Title: arx-2, Actin-related protein 2 in Caenorhabditis elegans

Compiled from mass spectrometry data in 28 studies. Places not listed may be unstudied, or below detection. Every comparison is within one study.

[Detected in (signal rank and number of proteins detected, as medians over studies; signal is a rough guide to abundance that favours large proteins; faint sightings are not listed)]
* L4 larva	rank 1000 of 6000 (1 study)
* embryo	rank 650 of 1900 (1 study)
* whole animal	rank 1100 of 4700 (4 studies, 1000 to 1300)
* larva	rank 990 of 3300 (1 study)
* whole body	rank 1300 of 5100 (9 studies, middle half 810 to 1400)
* dauer larva	rank 1100 of 3100 (1 study)
* young adult	rank 1500 of 5200 (2 studies, 720 to 2200)
* gravid adult	rank 1300 of 3400 (1 study)
* whole organism	rank 1400 of 4100 (6 studies, 700 to 2300)
* gonad	rank 1200 of 2500 (1 study)
* intestine	rank 1200 of 2100 (1 study)
* adult worm	rank 1400 of 2100 (1 study)

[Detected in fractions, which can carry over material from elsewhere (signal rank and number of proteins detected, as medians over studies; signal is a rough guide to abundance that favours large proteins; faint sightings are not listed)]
* whole-animal lysate, insoluble fraction	rank 420 of 2700 (1 study)
* whole animal, insoluble fraction	rank 650 of 3900 (1 study)
* whole-animal lysate, soluble fraction	rank 920 of 4000 (1 study)
* L4 larva, mitochondria	rank 1500 of 5900 (1 study)

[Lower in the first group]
* added Sip1 vs no added chaperone — soluble fraction of lysate from non-synchronized hsp-17 deletion Caenorhabditis elegans heated at 37 °C — 1.7× (n=4)
* daf-2(e1370) vs wild type, both at day 15 of adulthood — whole adult C. elegans worms — 1.6× (n=4)

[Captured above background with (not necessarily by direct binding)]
* anti-Lys48-linked polyubiquitin IP vs anti-FLAG control IP — immunoprecipitates from wild-type Caenorhabditis elegans at day 5 of adulthood — quantified only in K48 polyUb IP (n=3)